Title: NCU06301 CENP-V/GFA domain-containing protein in Neurospora crassa

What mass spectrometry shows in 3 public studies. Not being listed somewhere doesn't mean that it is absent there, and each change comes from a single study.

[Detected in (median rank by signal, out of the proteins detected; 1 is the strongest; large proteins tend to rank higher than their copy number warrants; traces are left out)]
  mycelium  no. 980 of 3600 (1 study)
  cultured cells  no. 1500 of 3200 (2 studies, 1200 to 1800)
  conidia  no. 1800 of 3600 (1 study)